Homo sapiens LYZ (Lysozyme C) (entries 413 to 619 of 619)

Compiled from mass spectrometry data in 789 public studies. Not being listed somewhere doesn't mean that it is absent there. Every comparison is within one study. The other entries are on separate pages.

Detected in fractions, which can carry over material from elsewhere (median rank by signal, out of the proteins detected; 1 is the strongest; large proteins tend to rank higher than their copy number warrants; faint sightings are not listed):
- U937-derived macrophages, culture medium | rank 53 of 180 (1 study)
- monocyte-derived macrophages, culture medium | rank 130 of 930 (1 study)
- lung, extracellular vesicles | rank 180 of 1800 (1 study)
- placenta, extracellular matrix | rank 150 of 1100 (1 study)
- NALM-6 cells, SMA-resistant membranes | rank 110 of 580 (1 study)
- lung, soluble fraction | rank 220 of 2300 (1 study)
- pericardial fluid, depleted of abundant proteins | rank 90 of 380 (1 study)
- blood plasma, depleted of abundant proteins | rank 130 of 800 (18 studies, middle half 120 to 160)
- synovial fluid, depleted of abundant proteins | rank 88 of 350 (1 study)
- lung, extracellular matrix | rank 87 of 320 (1 study)
- PLB-985 cells, extracellular vesicles | rank 190 of 1500 (1 study)
- blood plasma, depleted of abundant proteins (Homo sapiens with Salmonella enterica) | rank 94 of 350 (1 study)
- blood serum, depleted of abundant proteins | rank 130 of 620 (9 studies, middle half 93 to 160)
- U2OS cells, SDS-insoluble fraction | rank 170 of 1000 (1 study)
- palmar fascia, decellularized extracellular matrix | rank 110 of 430 (1 study)
- lung scaffold, decellularized extracellular matrix | rank 130 of 480 (1 study)
- platelets, secretome | rank 260 of 1900 (1 study)
- PLB-985 cells, extracellular vesicles (Homo sapiens with Aspergillus fumigatus) | rank 230 of 1500 (1 study)
- urine, extracellular vesicles | rank 290 of 2100 (4 studies, 17 to 430)
- U2OS cells, mitochondrial membranes | rank 380 of 3600 (1 study)
- glomerulus, extracellular matrix-enriched fraction | rank 210 of 1100 (1 study)
- LS1034 cells, culture medium | rank 490 of 5700 (1 study)
- HL-60 cells, nucleus | rank 290 of 1900 (1 study)
- kidney tubulointerstitium, extracellular matrix-enriched fraction | rank 300 of 1500 (1 study)
- aortic valve, core matrisome extract | rank 210 of 740 (1 study)
- skin, amyloid fibril extract | rank 340 of 1900 (1 study)
- gastric mucus, mucus | rank 260 of 970 (1 study)
- kidney tubulointerstitium, cellular fraction | rank 370 of 2000 (1 study)
- glomerulus, cellular fraction | rank 400 of 2300 (1 study)
- PC-3 cells, extracellular vesicles | rank 520 of 3600 (1 study)
- amniotic fluid, extracellular vesicles | rank 550 of 4100 (2 studies, 500 to 610)
- COLO 205 cells, culture medium | rank 410 of 2200 (1 study)
- MOLM-13 cells, mitochondria | rank 420 of 2100 (1 study)
- Man-13 embryonic stem cells, culture medium | rank 440 of 2300 (1 study)
- Expi293F cells, extracellular vesicles | rank 490 of 2900 (1 study)
- HL-60 cells, SMA-resistant membranes | rank 360 of 1400 (1 study)
- breast cancer bone metastatic cells, Dact1 condensates | rank 320 of 1100 (1 study)
- SW480 cells, culture medium | rank 700 of 5100 (1 study)
- U2OS cells, mitochondria-enriched membranes | rank 620 of 3900 (1 study)
- liver, RIPA-insoluble fraction | rank 400 of 1600 (1 study)
- iPSC-derived cardiomyocytes, culture medium | rank 420 of 1500 (1 study)
- MIHA cells, extracellular vesicles | rank 470 of 1800 (1 study)
- umbilical vein endothelial cells, mitochondria | rank 630 of 2900 (1 study)
- MIA PaCa-2 cells, culture medium | rank 660 of 2600 (1 study)
- mesenchymal stromal cells, extracellular vesicles | rank 640 of 2200 (1 study)
- liver, microsomes | rank 860 of 3800 (1 study)
- fetal cortex cerebroids, soluble ECM fraction | rank 740 of 2800 (1 study)
- liver, low-speed pellet | rank 860 of 3600 (1 study)
- LNCaP cells, extracellular vesicles | rank 900 of 3800 (1 study)

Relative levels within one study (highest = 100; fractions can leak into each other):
- large intestine cancer cell lines 100, haematopoietic and lymphoid cancer cell lines 59, thyroid cancer cells 45, liver cancer cell lines 43, down to bone cancer cell lines 22
- Kupffer cells 100
- HT-29 cells 100, induced pluripotent stem cells 4, RKO cells 4
- SIG-M5 cells 100, PL-21 cells 63, Mono-Mac-6 cells 51, MOLM-13 cells 47, down to HEL92.1.7 cells 1
- articular cartilage deep zone 100, articular cartilage middle zone 67, articular cartilage superficial zone 9
- NUGC cells 100
- stromal vascular fraction 100, white adipose tissue 11, adipocytes 1
- HepG2 cells 100, GAMG cells 1, HEK293 cells 1, U2OS cells 1, down to K562 cells 1
- fractions of blood plasma: depleted of abundant proteins 100, whole 75, extracellular vesicles 42
- gastric tumor tissue 100, gastric tumor stroma 26, gastric tumor tissue immune cells 11
- NOMO-1 cells 100, MOLM-16 cells 7, K562 cells 2
- fractions of aorta: heparin cation exchange peak 100, whole extract 37, anion exchange late peak 1
- fractions of MDA-MB-231 cells: large extracellular vesicles 100, blebbisomes 15, motile vesicles 13, small extracellular vesicles 5

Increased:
- about 26 weeks vs about 20 weeks of gestation, in albumin-depleted amniotic fluid from pregnant women: 2-fold (n=7)
- about 31-33 weeks vs about 20 weeks of gestation, in albumin-depleted amniotic fluid from pregnant women: 9-fold (n=7)
- about 31-33 weeks vs about 26 weeks of gestation, in albumin-depleted amniotic fluid from pregnant women: 3.9-fold (n=7)
- term vs second trimester gestation, in extracellular vesicles isolated from human amniotic fluid: 5.6-fold (n=6)
- severe calcific aortic stenosis vs non-stenotic controls, in aortic valve tissue from human patients: 1.8-fold (n=9)
- Crohn's disease affected area vs control, in ascending colon biopsies from pediatric patients: 16-fold (n=32)
- ulcerative colitis affected area vs control, in ascending colon biopsies from pediatric patients: 16-fold (n=30)
- Crohn's disease affected area vs non-affected area, in ascending colon biopsies from pediatric patients: 4-fold (n=32)
- ulcerative colitis affected area vs non-affected area, in ascending colon biopsies from pediatric patients: 7.3-fold (n=9)
- SARS-CoV-2 infection vs mock, in primary human brain astrocytes cultured from healthy cortical tissue: 1.5-fold (n=3)
- ML-792 (SUMOi) vs DMSO, 24 h after induction, in chromatin fraction of human BLaER1 cells: 5.8-fold (n=3)
- COVID-19 pneumonia vs healthy donors, in Top14 abundant-protein-depleted blood plasma from adult humans: 1.6-fold (n=10)
- wild-type toxigenic S. Typhi infection at diagnosis vs baseline before infection, in immunodepleted blood plasma of adult volunteers in a typhoid challenge study: 2-fold (n=10)
- 7 days storage vs immediate processing, citrate tube, in large extracellular vesicles isolated from blood plasma of healthy adults: 2.5-fold (n=3)
- third trimester vs first trimester, unassisted conception, in blood plasma of women with a live birth after infertility: 4-fold (n=4)
- severe vs mild COVID-19, in extracellular vesicles isolated from human blood plasma: 3.9-fold (n=8)
- ulipristal acetate (12 weeks) vs before treatment, in laser-capture microdissected lobular epithelium and peri-lobular stroma from breast tissue of premenopausal women: 2-fold (n=4)
- primary colorectal cancer tumour vs normal colon tissue, in formalin-fixed paraffin-embedded tissue from colorectal cancer patients: 3.4-fold (n=16)
- colorectal cancer tumor vs adjacent normal tissue, in colon tissue from colorectal cancer patients: 2.7-fold (n=45)
- inflamed Crohn's disease vs non-IBD control, in colon mucosa from surgical resections of humans: 6.1-fold (n=8)
- goblet cells vs stem cells, in goblet cells of human colon organoids grown in vitro vs stem cells of human colon organoids grown in vitro: 2.1-fold (n=3)
- colorectal adenocarcinoma vs matched benign colonic mucosa, in colorectal adenocarcinoma tissue of colorectal cancer patients vs colonic mucosa of colorectal cancer patients: 4.9-fold (n=15)
- toxic epidermal necrolysis vs healthy skin, in pan-cytokeratin-positive keratinocytes laser-microdissected from FFPE skin biopsies of people: 11-fold (n=5)
- Barrett's esophagus vs normal esophagus, in esophageal biopsies from humans: 5.6-fold (n=5)
- neoplastic parenchyma vs histologically healthy acinar parenchyma, in microdissected parenchymal regions of pancreas from pancreatic ductal adenocarcinoma patients: 8.6-fold (n=9)
- STIL vs FOXJ1-negative epithelium, in laser-microdissected epithelial cells from human fallopian tube lesions and high-grade serous carcinoma: 2-fold (n=8)
- HSV-1 infection 48 h vs 0 h, in human gingival fibroblasts cultured in vitro: 1.7-fold (n=3)
- HSV-1 infection 72 h vs 0 h, in human gingival fibroblasts cultured in vitro: 4.3-fold (n=3)
- 14 days on 2D polystyrene vs day 0, in CD34-positive hematopoietic stem cells from mobilized peripheral blood of healthy donors, expanded in vitro: 4.1-fold (n=4)
- 14 days on 3D PDMS scaffolds vs day 0, in CD34-positive hematopoietic stem cells from mobilized peripheral blood of healthy donors, expanded in vitro: 3.9-fold (n=4)
- day 11 vs day 7 of culture, in human hematopoietic stem cells cultured ex vivo: 7.6-fold (n=4)
- venetoclax-azacitidine resistant subline vs parental, in human HL-60 acute myeloid leukemia cells: 3.9-fold (n=4)
- ulcer edge vs paired non-involved tissue, in ileal biopsies from patients with Crohn's disease: 1.6-fold (n=8)
- Ngn2-induced neurons (18 days) vs hiPSCs, in human hiPSC-derived Ngn2-induced neurons vs human hiPSCs: 21-fold (n=2)
- Crohn's disease vs healthy control, in intestinal biopsies (ileum or colon) from newly diagnosed, treatment-naive patients and healthy controls: 2.3-fold (n=67)
- pro-fibrotic conditions (no bFGF, higher seeding density) vs control (bFGF), in decellularized extracellular matrix deposited by iPSC-derived cardiac fibroblasts: 3.6-fold (n=3)
- MYLIP knockdown vs non-targeting control, in lysosomes isolated by Lyso-IP from human K562 CRISPRi cells (total lysosomal extract): 1.9-fold (n=3)
- aortic valve stenosis vs mitral valve regurgitation, in left ventricular myocardial tissue of human adults: 3.9-fold (n=17)
- severe alcohol-related hepatitis vs healthy liver, in RIPA-soluble protein fraction of human liver tissue: 2.4-fold (n=11)
- severe alcohol-related hepatitis vs alcohol-related cirrhosis, in RIPA-soluble protein fraction of human liver tissue: 2.6-fold (n=12)
- severe alcohol-related hepatitis vs healthy liver, in RIPA-insoluble protein fraction of human liver tissue: 2.6-fold (n=11)
- severe alcohol-related hepatitis vs alcohol-related cirrhosis, in RIPA-insoluble protein fraction of human liver tissue: 3.4-fold (n=11)
- NASH vs healthy liver, in liver biopsies from adults: quantified only in NASH (n=4)
- formalin-fixed paraffin-embedded vs fresh frozen preservation, in WHO grade I meningioma tumour tissue from patients: 4.8-fold (n=8)
- MMP15 siRNA vs control siRNA, in conditioned medium of human MIA PaCa-2 cells: 1.7-fold (n=3)
- wild-type COX4I1 cDNA vs empty vector, in mitochondria isolated from COX4I1-knockout human MOLM-13 leukemia cells: 1.4-fold (n=3)
- 100 nM crenolanib vs DMSO control, in human MOLM-14 acute myeloid leukemia cells: 1.3-fold (n=3)
- interferon gamma (M1 polarisation) vs M-CSF-only control, in surface proteins of human monocyte-derived macrophages differentiated in culture from CD14+ blood monocytes: 6.8-fold (n=2)
- CAF-induced MDSC vs immature dendritic cells, in monocyte-derived myeloid cells from healthy human blood donors: 6.8-fold (n=3)
- CDS2 knockout vs control sgRNA, in human NCI-H2030 lung cancer cells: 2.9-fold (n=4)
- ALAS1 sgRNA vs scrambled sgRNA, 6 days after doxycycline, in human OCI-AML3 acute myeloid leukemia cells with doxycycline-induced sgRNA expression: 1.6-fold (n=4)
- pancreatoblastoma vs normal, in formalin-fixed paraffin-embedded pancreas tissue from people: 4.8-fold (n=9)
- pancreatic ductal adenocarcinoma vs normal, in formalin-fixed paraffin-embedded pancreas tissue from people: 6.7-fold (n=9)
- day 59 duct-like organoids vs day 13 pancreatic progenitors, in pancreatic cells differentiated in vitro from human embryonic stem cell line HUES8: 35-fold (n=3)
- signet ring carcinoma cells vs non-cancerous epithelial cells, in laser-microdissected cells from formalin-fixed prostate tissue of a patient with signet ring cell carcinoma: 6.2-fold (n=3)
- skin incision vs contralateral non-incised skin, in skin biopsies of human volunteers: 3.7-fold (n=21)
- 2 days after wounding vs 1 day after wounding, in full-thickness skin biopsies from leg wounds of healthy older adults: 1.8-fold (n=14)
- 7 days after wounding vs 1 day after wounding, in full-thickness skin biopsies from leg wounds of healthy older adults: 1.3-fold (n=14)
- periprosthetic joint infection vs non-infectious arthroplasty failure, in sonicate fluid from arthroplasty components removed at revision surgery from people: 3-fold (n=24)
- primary ciliary dyskinesia vs cystic fibrosis before therapy, in sputum of adults and adolescents: 4.3-fold (n=29)
- primary ciliary dyskinesia vs cystic fibrosis on elexacaftor/tezacaftor/ivacaftor therapy, in sputum of adults and adolescents: 3.2-fold (n=29)
- fucoidan (50 µg/ml) vs no fucoidan, both M1-like polarized, in PMA-differentiated human THP-1 macrophages: 1.8-fold (n=3)
- fucoidan (50 µg/ml) vs no fucoidan, both M2-like polarized, in PMA-differentiated human THP-1 macrophages: 1.8-fold (n=3)
- stage T2-T3 grade 3 vs stage Ta grade 1 tumours, in urothelial bladder cancer tissue from patients: 2-fold (n=6)
- CKD stage 5 vs healthy controls, in urine of adult people: 23-fold (n=6)
- CKD stage 5 vs CKD stage 1, in urine of adult people: 49-fold (n=9)
- Crohn's disease vs ulcerative colitis, in urine of human adults: 2.7-fold (n=50)
- reconditioning with whole blood vs decellularized, in tissue-engineered human veins: 3.4-fold (n=15)

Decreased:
- adrenocortical tumour vs normal adrenal tissue, in adrenal gland tissue from children: 2-fold (n=32)
- quiescent (G0) vs cycling (G1), in human acute myeloid leukemia cells sorted by cell-cycle state: 4.4-fold (n=3)
- EBV infection (2 days) vs uninfected, in primary B cells isolated from human peripheral blood and cultured: 2.3-fold (n=3)
- EBV infection (28 days) vs uninfected, in primary B cells isolated from human peripheral blood and cultured: 8.7-fold (n=3)
- MIS-C fully recovered vs MIS-C acute stage, in blood plasma of children: 1.8-fold (n=8)
- 12 months of age vs 3 months of age, in serum from infants in a mother-infant cohort: 1.6-fold (n=22)
- 3D culture vs 2D culture, in human C3A hepatocellular carcinoma cells: 2.1-fold (n=3)
- SARS-CoV-2 infection (24 h) vs mock, in human Calu-3 cells: 1.3-fold (n=3)
- ancestral SARS-CoV-2 (3 days) vs UV-inactivated ancestral virus, in human Calu-3 lung adenocarcinoma cells: 1.3-fold (n=3)
- ancestral SARS-CoV-2 (3 days) vs not infected, in human Calu-3 lung adenocarcinoma cells: 1.4-fold (n=3)
- alpha variant SARS-CoV-2 (3 days) vs not infected, in human Calu-3 lung adenocarcinoma cells: 1.7-fold (n=3)
- alpha variant SARS-CoV-2 (7 days) vs not infected, in human Calu-3 lung adenocarcinoma cells: 1.4-fold (n=3)
- high-grade (degraded) vs low-grade (intact) cartilage from the same patients, in chondrocytes freshly isolated from knee cartilage of people with osteoarthritis: 1.4-fold (n=68)
- wild-type anastellin (30 µM, 24 h) vs untreated, in conditioned basal media from primary human coronary artery smooth muscle cells: 1.7-fold (n=3)
- diclofenac plus interleukin-6 vs interleukin-6 alone, in human HepG2 hepatoma cells: 1.6-fold (n=3)
- 5 uM alpha-amanitin (24 h) vs DMSO control, in secretome (conditioned medium) of human Huh-7 cells: 2.1-fold (n=2)
- apical-out suspension culture vs Matrigel culture, both in differentiation medium for 6 days, in human jejunal enteroids derived from adult stem cells: 11-fold (n=4)
- ATP6V1E1 knockdown vs non-targeting control, in lysosomes isolated by Lyso-IP from human K562 CRISPRi cells (total lysosomal extract): 1.3-fold (n=3)
- imatinib-resistant ImR vs parental K562, both drug-free, in human K562 chronic myeloid leukemia cells and their imatinib-resistant derivative ImR: 1.8-fold (n=4)
- hepatocellular carcinoma vs intrahepatic cholangiocarcinoma on normal liver, in fresh-frozen tumour tissue from patients with liver or bile duct cancers: 6.9-fold (n=6)
- idiopathic pulmonary fibrosis vs control, in lung tissue biopsies from adult patients: 1.7-fold (n=11)
- lung tumor vs normal tumor-adjacent tissue, in lung tissue of non-small cell lung cancer patients: 1.8-fold (n=25)
- large cell neuroendocrine carcinoma vs adenocarcinoma, in early-stage non-small cell lung cancer tumours: 1.5-fold (n=10)
- M1 macrophages vs monocytes, in monocyte-derived myeloid cells from healthy human blood donors vs monocytes from healthy human blood donors: 24-fold (n=3)
- M2 macrophages vs monocytes, in monocyte-derived myeloid cells from healthy human blood donors vs monocytes from healthy human blood donors: 69-fold (n=3)
- M2a vs M1 polarization, both in 2D culture, in human macrophages cultured on type I collagen: 2.9-fold (n=2)
- 100 nM crenolanib vs DMSO control, in extracellular vesicles secreted by human MOLM-14 acute myeloid leukemia cells: 1.7-fold (n=3)
- 10 nM crenolanib plus 50 nM HPI-1 vs DMSO control, in extracellular vesicles secreted by human MOLM-14 acute myeloid leukemia cells: 1.7-fold (n=3)
- IGF1 supplementation vs none, day 5 of differentiation, in primary human myotubes differentiated in culture from skeletal muscle myoblasts in serum-free medium: 1.5-fold (n=4)
- day 10 vs day 1 of differentiation, without IGF1, in primary human myotubes differentiated in culture from skeletal muscle myoblasts in serum-free medium: 1.6-fold (n=4)
- day 10 vs day 1 of differentiation, with IGF1, in primary human myotubes differentiated in culture from skeletal muscle myoblasts in serum-free medium: 1.5-fold (n=4)
- PAR2 agonist AC 264613 (100 µM, 3 h) vs untreated, in neutrophil extracellular traps released by human blood neutrophils: 2.8-fold (n=3)
- 0.22 um filtration vs non-processed, in stimulated whole saliva pooled from healthy adult volunteers: 14-fold (n=3)
- 0.45 um filtration vs non-processed, in stimulated whole saliva pooled from healthy adult volunteers: 23-fold (n=3)
- 20 nm ammonium gold nanoparticles (15 µg/mL, 24 h) vs untreated, in undifferentiated human THP-1 monocytic cells: 3.3-fold (n=3)
- LPS (100 ng/ml, 24 h) vs untreated, in human THP-1 monocytic cells: 2.5-fold (n=3)
- Semliki Forest virus infection vs mock, in human THP-1 cells: 1.6-fold (n=4)
- TNF plus cycloheximide (24 h) vs before treatment, in culture supernatant of human THP-1 cells: 3.2-fold (n=4)
- MVA infection (12 h) vs mock-infected (12 h), in PMA-differentiated human THP-1 macrophages: 1.5-fold (n=2)
- M2-like polarization (IL-4 + IL-13) vs M0 macrophages, in PMA-differentiated human THP-1 macrophages: 3.7-fold (n=3)
- prostratin vs untreated, in human U1 promonocytic cells latently infected with HIV-1: 2.4-fold (n=3)
- DON plus prostratin vs untreated, in human U1 promonocytic cells latently infected with HIV-1: 1.4-fold (n=3)
- TNF plus Smac mimetic plus IDN-6556 (7 h) vs untreated, in culture supernatant of human U937 cells: 8.4-fold (n=4)

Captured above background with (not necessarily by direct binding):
- CD9-TurboID vs cytosolic TurboID, 30 min biotin, in streptavidin pull-downs of biotinylated proteins from CD9-knockout human A549 lung epithelial cells: quantified only in CD9 uninfected 30 min (n=3)
- CD9-TurboID vs cytosolic TurboID, 60 min biotin, in streptavidin pull-downs of biotinylated proteins from CD9-knockout human A549 lung epithelial cells: quantified only in CD9 uninfected 60 min (n=3)
- FLAG-PLIN5 pull-down vs FLAG-β-Gal pull-down, in anti-FLAG pull-downs from human AC16 cardiomyocytes: 4.1-fold (n=3)
- UV photo-crosslinked vs non-crosslinked, in human serum proteins bound to Myocet liposomes: 3.1-fold (n=6, technical repeats)
- BioID2-CRBN pull-down vs control, in streptavidin pull-downs of biotinylated proteins from cultured human epithelial cells expressing BioID2 constructs: 3.4-fold (n=5)
- COX4-FLAG pull-down vs untagged control, in anti-FLAG pull-downs from human HEK293 cells: quantified only in COX4-FLAG WT (n=3)
- GPER1-APEX2 proximity labelling vs APEX2-NES control, in streptavidin pull-downs of biotinylated proteins from human HEK293T cells transiently expressing APEX2 fusion proteins: quantified only in GPER1-APEX2 (n=3)
- FLAG-STREP-Elongin-C/MYC-Elongin-B pull-down vs FLAG-STREP empty vector pull-down, in anti-FLAG/STREP affinity purifications from human HEK293T cells: 2.2-fold (n=3)
- PRICKLE2 miniTurboID vs miniTurboID alone, in streptavidin pull-downs of biotinylated proteins from human HEK293 T-REx cells expressing miniTurboID-V5: 3-fold (n=5)
- PRICKLE3 miniTurboID vs miniTurboID alone, in streptavidin pull-downs of biotinylated proteins from human HEK293 T-REx cells expressing miniTurboID-V5: 3.9-fold (n=5)
- CDK5RAP2 pull-down vs no-antibody control, both nocodazole-treated, in centrosome-bait immunoprecipitates from iPSC-derived human neural stem cells (day 15): quantified only in CDK5RAP2 nocodazole (n=4)
- StcE E447D pull-down vs unenriched lysate, in StcE E447D mucin pull-downs from human OVCAR-3 ovarian cancer cell lysate vs human OVCAR-3 ovarian cancer cell lysate: 80-fold (n=3)

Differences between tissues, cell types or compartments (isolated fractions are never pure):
- adipocyte-fraction EVs vs stromal vascular fraction EVs, in Homo sapiens extracellular vesicles: 5-fold lower (n=11)
- primary adipocytes vs stromal vascular fraction, in Homo sapiens: 62-fold lower (n=7)
- anion exchange late peak vs protein extract, in guanidine-HCl extracts of thoracic aortic aneurysm tissue from patients: 27-fold lower (n=4)
- anion exchange early peak vs protein extract, in guanidine-HCl extracts of thoracic aortic aneurysm tissue from patients: 150-fold lower (n=3)
- heparin cation exchange peak vs protein extract, in guanidine-HCl extracts of thoracic aortic aneurysm tissue from patients: 3-fold higher (n=4)
- extracellular vesicles vs neat plasma, in Homo sapiens blood plasma: 30-fold higher (n=2, technical repeats)
- density fraction 8 vs fraction 1, in extracellular vesicles isolated by density gradient from postmortem brain tissue of individuals with Alzheimer's disease: 10-fold higher (n=5)
- immune-enriched vs tumor-enriched cellular neighborhood, in archival FFPE triple-negative breast cancer tissue, laser-microdissected cellular neighborhoods: 7.5-fold higher (n=4)
- isolated cerebral vessels vs bulk cortical tissue, in cortical brain tissue of healthy adult humans: 6.9-fold higher (n=4)
- extracellular vesicles vs input CSF, in Homo sapiens cerebrospinal fluid: 9.1-fold lower (n=2, technical repeats)
- fibroblastic foci vs IPF alveoli, in laser-capture microdissected formalin-fixed lung tissue from humans: 3.2-fold lower (n=12)
- HepG2 cells vs PH5CH hepatocytes, in Homo sapiens: 70-fold higher (n=3)
- HT-29 cells vs iPSCs, in Homo sapiens: 23-fold higher (n=3)
- low-density vs normal-density neutrophils, both from G-CSF-treated donors, in Homo sapiens: 2.5-fold lower (n=6)
- monocytes vs CD8+ T cells, in Homo sapiens: 68-fold higher (n=4)
- nucleus vs cytosol, in human neural stem cells: 2.1-fold higher (n=4)
- PC3 vs 22RV1 cells, both vehicle controls in full medium, in Homo sapiens: 10-fold lower (n=2)
- skull vs vertebra, in Homo sapiens: 1.9-fold lower (n=15)
- subacromial bursa vs supraspinatus tendon, in Homo sapiens: 2.2-fold lower (n=7)
- synovial fluid vs blood plasma, in Homo sapiens: 4.9-fold higher (n=9)
- type 2 vs type 1 fibres, before training, in Homo sapiens: 3.6-fold lower (n=4)
- whole adipose tissue vs stromal vascular fraction, in Homo sapiens: 8.7-fold lower (n=7)